## Guanine (entries 1 to 271 of 543)

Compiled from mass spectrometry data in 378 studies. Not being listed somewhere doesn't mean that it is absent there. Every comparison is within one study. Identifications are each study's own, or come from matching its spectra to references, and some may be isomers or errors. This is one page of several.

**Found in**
* liver (Mus musculus) | 19 studies
* blood serum (Mus musculus) | 14 studies
* feces (Homo sapiens) | 12 studies
* heart (Mus musculus) | 11 studies
* blood plasma (Mus musculus) | 10 studies
* blood plasma (Homo sapiens) | 9 studies
* feces (Mus musculus) | 9 studies
* cecal contents (Mus musculus) | 9 studies
* infected red blood cells (Plasmodium falciparum with Homo sapiens) | 9 studies
* kidney (Mus musculus) | 8 studies
* K562 cells (Homo sapiens) | 7 studies
* cultured cells (Escherichia coli) | 6 studies
* blood serum (Homo sapiens) | 6 studies
* urine (Homo sapiens) | 6 studies
* lung (Mus musculus) | 6 studies
* brain (Mus musculus) | 5 studies
* cerebrospinal fluid (Mus musculus) | 5 studies
* feces (microbial community with Homo sapiens) | 5 studies
* blood (Homo sapiens) | 4 studies
* MDA-MB-231 cells (Homo sapiens) | 4 studies
* hippocampus (Mus musculus) | 4 studies
* spleen (Mus musculus) | 4 studies
* bone marrow-derived macrophages (Mus musculus) | 4 studies
* cultured cells (Saccharomyces cerevisiae) | 4 studies
* skeletal muscle (Bos taurus) | 3 studies
* red blood cells (Homo sapiens) | 3 studies
* liver (Homo sapiens) | 3 studies
* saliva (Homo sapiens) | 3 studies
* skeletal muscle (Mus musculus) | 3 studies
* urine (Mus musculus) | 3 studies
* liver (Rattus norvegicus) | 3 studies
* fruit (Solanum lycopersicum) | 3 studies
* uterine fluid (Bos taurus) | 2 studies
* L1 larva (Caenorhabditis elegans) | 2 studies
* larva (Danio rerio) | 2 studies
* MDA-MB-468 cells (Homo sapiens) | 2 studies
* induced neurons (Homo sapiens) | 2 studies
* breast milk (Homo sapiens) | 2 studies
* PC-3 cells (Homo sapiens) | 2 studies
* A375 cells (Homo sapiens) | 2 studies
* cerebellum (Homo sapiens) | 2 studies
* cerebrospinal fluid (Homo sapiens) | 2 studies
* thymus (Mus musculus) | 2 studies
* placenta (Mus musculus) | 2 studies
* hypothalamus (Mus musculus) | 2 studies
* quadriceps muscle (Mus musculus) | 2 studies
* small intestine contents (Mus musculus) | 2 studies
* heart ventricle (Mus musculus) | 2 studies
* peritoneal macrophages (Mus musculus) | 2 studies
* cecum (Mus musculus) | 2 studies
* retina (Mus musculus) | 2 studies
* colon contents (Mus musculus) | 2 studies
* frontal cortex (Mus musculus) | 2 studies
* cortex (Mus musculus) | 2 studies
* hippocampus (Rattus norvegicus) | 2 studies
* right ventricle (Rattus norvegicus) | 2 studies
* lung (Rattus norvegicus) | 2 studies
* cultured cells (Salmonella enterica) | 2 studies
* kernel (Zea mays) | 2 studies
* open ocean seawater (microbial community) | 2 studies
* feces (microbial community with Mus musculus) | 2 studies
* sea ice (microbial community) | 2 studies
* cultured cells (Acinetobacter johnsonii) | 1 study
* cultured cells (Acinetobacter radioresistens) | 1 study
* eggs (Aedes albopictus) | 1 study
* cultured cells (Alternaria tenuissima) | 1 study
* cultured cells (Ampelomyces sp.) | 1 study
* whole body (Apis mellifera) | 1 study
* whole plant (Arabidopsis thaliana) | 1 study
* inflorescence (Arabidopsis thaliana) | 1 study
* leaf (Arabidopsis thaliana) | 1 study
* root (Arabidopsis thaliana) | 1 study
* mixed tissues (Ardisia japonica) | 1 study
* thallus (Asparagopsis taxiformis) | 1 study
* merozoites (Babesia divergens) | 1 study
* cultured cells (Bacillus subtilis) | 1 study
* cultured cells (Bacteria) | 1 study
* blood plasma (Bos taurus) | 1 study
* cauliflower (Brassica oleracea) | 1 study
* whole worm (Caenorhabditis elegans) | 1 study
* whole animal (Caenorhabditis elegans) | 1 study
* dark tea (Camellia sinensis) | 1 study
* fermented tea (Camellia sinensis with Eurotium cristatum) | 1 study
* cultured cells (Candida albicans) | 1 study
* duodenum (Canis lupus familiaris) | 1 study
* ileum (Canis lupus familiaris) | 1 study
* colon (Canis lupus familiaris) | 1 study
* rectum (Canis lupus familiaris) | 1 study
* blood serum (Canis lupus familiaris) | 1 study
* MDCK cells (Canis lupus familiaris) | 1 study
* multiple tissues (Canna indica) | 1 study
* milk (Capra hircus) | 1 study
* protonema (Ceratodon purpureus) | 1 study
* hemolymph (Cherax tenuimanus) | 1 study
* cultured cells (Chlamydomonas reinhardtii) | 1 study
* several tissues (Citrus trifoliata) | 1 study
* fish muscle (Clupea harengus) | 1 study
* several tissues (Coriandrum sativum) | 1 study
* mother bulb (Corydalis yanhusuo) | 1 study
* son bulb (Corydalis yanhusuo) | 1 study
* plant tissue (Cucurbita moschata) | 1 study
* cultured cells (Curvularia lunata) | 1 study
* root (Cynodon transvaalensis with Belonolaimus longicaudatus) | 1 study
* whole larva (Danio rerio) | 1 study
* embryo (Danio rerio) | 1 study
* liver (Danio rerio) | 1 study
* eye (Danio rerio) | 1 study
* fin (Danio rerio) | 1 study
* heart (Danio rerio) | 1 study
* intestine (Danio rerio) | 1 study
* muscle (Danio rerio) | 1 study
* blood serum (Danio rerio) | 1 study
* larva (Duponchelia fovealis) | 1 study
* larva (Duponchelia fovealis with Beauveria bassiana) | 1 study
* cultured cells (Epicoccum nigrum) | 1 study
* fruit (Eriobotrya japonica) | 1 study
* feces (Felis catus) | 1 study
* fruit (Fragaria x ananassa) | 1 study
* cultured cells (Fusobacterium nucleatum) | 1 study
* egg white (Gallus gallus) | 1 study
* thallus (Gracilaria) | 1 study
* cultured cells (Haemophilus influenzae) | 1 study
* plant tissue (Hemerocallis fulva) | 1 study
* latex (Hevea brasiliensis) | 1 study
* A549 cells (Homo sapiens) | 1 study
* A549 cells (Homo sapiens with Rickettsia parkeri) | 1 study
* tibia (Homo sapiens) | 1 study
* scalp (Homo sapiens) | 1 study
* Jurkat cells (Homo sapiens) | 1 study
* glioblastoma stem cells (Homo sapiens) | 1 study
* AML cell lines (Homo sapiens) | 1 study
* HL-60 cells (Homo sapiens) | 1 study
* keratinocytes (Homo sapiens) | 1 study
* melanoma cells (Homo sapiens) | 1 study
* pluripotent stem cells (Homo sapiens) | 1 study
* muscle (Homo sapiens) | 1 study
* fibroblasts (Homo sapiens) | 1 study
* platelets (Homo sapiens) | 1 study
* OVCAR-8 cells (Homo sapiens) | 1 study
* NCI/ADR-RES cells (Homo sapiens) | 1 study
* jejunum lumen (Homo sapiens) | 1 study
* CAR T cells (Homo sapiens) | 1 study
* HOG cells (Homo sapiens) | 1 study
* brain organoids (Homo sapiens) | 1 study
* midbrain organoids (Homo sapiens) | 1 study
* intestinal lumen (Homo sapiens) | 1 study
* stool (Homo sapiens) | 1 study
* neutrophils (Homo sapiens) | 1 study
* thyroid (Homo sapiens) | 1 study
* fallopian tube epithelial cells (Homo sapiens) | 1 study
* ovarian cancer cells (Homo sapiens) | 1 study
* left ventricle (Homo sapiens) | 1 study
* amniotic fluid (Homo sapiens) | 1 study
* inferior temporal gyrus (Homo sapiens) | 1 study
* multiple myeloma cells (Homo sapiens) | 1 study
* peripheral blood mononuclear cells (Homo sapiens) | 1 study
* tumor-associated myeloid cells (Homo sapiens) | 1 study
* esophagus (Homo sapiens) | 1 study
* KURAMOCHI cells (Homo sapiens) | 1 study
* CD8 CAR-T cells (Homo sapiens) | 1 study
* glioblastoma cells (Homo sapiens) | 1 study
* skin-derived cells (Homo sapiens) | 1 study
* CAL-120 cells (Homo sapiens) | 1 study
* HCC1806 cells (Homo sapiens) | 1 study
* Hs 578T cells (Homo sapiens) | 1 study
* MCF7 cells (Homo sapiens) | 1 study
* SUM159PT cells (Homo sapiens) | 1 study
* BT-474 cells (Homo sapiens) | 1 study
* lymphoblastoid cells (Homo sapiens) | 1 study
* HT-1080 cells (Homo sapiens) | 1 study
* lung tumor (Homo sapiens) | 1 study
* MIA PaCa-2 cells (Homo sapiens) | 1 study
* HEK293 cells (Homo sapiens) | 1 study
* iPSC-derived microglia (Homo sapiens) | 1 study
* red blood cells (Homo sapiens with Plasmodium falciparum) | 1 study
* vitreous humor (Homo sapiens) | 1 study
* A375-VR cells (Homo sapiens) | 1 study
* red blood cells (Homo sapiens with Babesia divergens) | 1 study
* IMR-90 cells (Homo sapiens) | 1 study
* H1299 cells (Homo sapiens) | 1 study
* A-498 cells (Homo sapiens) | 1 study
* UMRC-2 cells (Homo sapiens) | 1 study
* UMRC-6 cells (Homo sapiens) | 1 study
* clear cell renal cell carcinoma (Homo sapiens) | 1 study
* kidney (Homo sapiens) | 1 study
* pancreas (Homo sapiens) | 1 study
* cerebral cortex (Homo sapiens) | 1 study
* lymphoblastoid cell lines (Homo sapiens) | 1 study
* neural progenitor cells (Homo sapiens) | 1 study
* iPSC-derived neural progenitor cells (Homo sapiens) | 1 study
* iPSC-derived forebrain neurons (Homo sapiens) | 1 study
* REH cells (Homo sapiens) | 1 study
* MDS-L cells (Homo sapiens) | 1 study
* SEM cells (Homo sapiens) | 1 study
* glioma stem cells (Homo sapiens) | 1 study
* stomach digesta (Kyphosus) | 1 study
* pyloric caeca (Kyphosus cinerascens) | 1 study
* foregut and midgut (Kyphosus hawaiiensis) | 1 study
* hindgut (Kyphosus sandwicensis) | 1 study
* foregut and midgut (Kyphosus vaigiensis) | 1 study
* leaf (Lactuca sativa) | 1 study
* plant tissue (Lycium chinense) | 1 study
* liver (Macaca fascicularis) | 1 study
* blood serum (Macaca fascicularis) | 1 study
* hepatic portal vein serum (Macaca fascicularis) | 1 study
* cecal contents (Mesocricetus auratus) | 1 study
* juvenile (Metacarcinus magister) | 1 study
* gut (Mus musculus) | 1 study
* mouse samples (Mus musculus) | 1 study
* epididymal white adipose tissue (Mus musculus) | 1 study
* bone marrow (Mus musculus) | 1 study
* CD8 T cells (Mus musculus) | 1 study
* induced pluripotent stem cells (Mus musculus) | 1 study
* embryonic stem cells (Mus musculus) | 1 study
* feces (Mus musculus with Bacteroides acidifaciens) | 1 study
* feces (Mus musculus with Clostridia) | 1 study
* feces (Mus musculus with Escherichia coli) | 1 study
* NIH-3T3 cells (Mus musculus) | 1 study
* glioblastoma neurospheres (Mus musculus) | 1 study
* nucleus accumbens (Mus musculus) | 1 study
* cecal contents (Mus musculus with Clostridioides difficile) | 1 study
* cecal contents (Mus musculus with Clostridium sporogenes) | 1 study
* feces (Mus musculus with Clostridium sporogenes) | 1 study
* soft tissue sarcoma (Mus musculus) | 1 study
* cecal contents (Mus musculus with Bacteroides thetaiotaomicron with Clostridium sporogenes with Escherichia coli) | 1 study
* cecal contents (Mus musculus with Bacteroides thetaiotaomicron with Clostridium sporogenes with Escherichia coli with Clostridioides difficile) | 1 study
* medulla (Mus musculus) | 1 study
* midbrain (Mus musculus) | 1 study
* olfactory bulb (Mus musculus) | 1 study
* pons (Mus musculus) | 1 study
* thalamus (Mus musculus) | 1 study
* basal ganglia (Mus musculus) | 1 study
* macrophages (Mus musculus with Homo sapiens) | 1 study
* peritoneal macrophages (Mus musculus with Homo sapiens) | 1 study
* red blood cells (Mus musculus) | 1 study
* duodenum (Mus musculus) | 1 study
* colon (Mus musculus) | 1 study
* skeletal muscle (tibialis anterior) (Mus musculus) | 1 study
* skeletal muscle (upper arm) (Mus musculus) | 1 study
* 4T1 cells (Mus musculus) | 1 study
* cecum (Mus musculus with Escherichia coli) | 1 study
* hematopoietic stem and progenitor cells (Mus musculus) | 1 study
* cecum (Mus musculus with microbial community) | 1 study
* intestinal epithelial cells (Mus musculus) | 1 study
* subcutaneous adipose tissue (Mus musculus) | 1 study
* cerebral cortex (Mus musculus) | 1 study
* mesenchymal stem cells (Mus musculus) | 1 study
* spleen B cells (Mus musculus) | 1 study
* hypothalamus neurons (Mus musculus) | 1 study
* tumor-associated myeloid cells (Mus musculus) | 1 study
* spleen and lymph node CD8+ T cells (Mus musculus) | 1 study
* cecal contents (Mus musculus with Eggerthella lenta) | 1 study
* large intestine contents (Mus musculus) | 1 study
* large intestine contents (Mus musculus with Eggerthella lenta) | 1 study
* small intestine contents (Mus musculus with Eggerthella lenta) | 1 study
* choroid plexus (Mus musculus) | 1 study
* cultured kidney cells (Mus musculus) | 1 study
* HY19636 cells (Mus musculus) | 1 study
* MEL cells (Mus musculus) | 1 study
* small intestine (Mus musculus) | 1 study
* embryonic liver (Mus musculus) | 1 study
* embryonic cerebrospinal fluid (Mus musculus) | 1 study
* colon mucosa (Mus musculus) | 1 study
* extraocular muscle (Mus musculus) | 1 study
* CAR-T cells (Mus musculus) | 1 study
* CD8 CAR-T cells (Mus musculus) | 1 study
* bladder (Mus musculus) | 1 study
* tongue (Mus musculus) | 1 study
* microglia (Mus musculus) | 1 study
* stomach contents (Mus musculus) | 1 study
* mid small intestine contents (Mus musculus) | 1 study